== Danio rerio ndufb9 – NADH dehydrogenase [ubiquinone] 1 beta subcomplex subunit 9 ==

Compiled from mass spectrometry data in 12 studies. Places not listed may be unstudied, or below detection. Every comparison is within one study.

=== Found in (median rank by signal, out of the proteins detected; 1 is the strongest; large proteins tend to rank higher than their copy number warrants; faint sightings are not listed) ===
ventricle | no. 340 of 5000 (1 study)
atrium | no. 420 of 5300 (1 study)
larval trunk | no. 710 of 5700 (1 study)
liver | no. 740 of 5200 (1 study)
heart | no. 370 of 1200 (1 study)
heart atrium | no. 320 of 830 (1 study)
endothelial cells | no. 640 of 2000 (1 study)
larva | no. 540 of 1300 (1 study)
embryo | no. 1100 of 3800 (1 study)
eye | no. 1200 of 2700 (1 study)
sperm | no. 2500 of 4700 (1 study)
PAC2 cells | no. 3500 of 6400 (1 study)

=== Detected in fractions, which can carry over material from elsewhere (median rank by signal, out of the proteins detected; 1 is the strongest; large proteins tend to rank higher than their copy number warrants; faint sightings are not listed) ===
skeletal muscle, mitochondria | no. 170 of 1100 (1 study)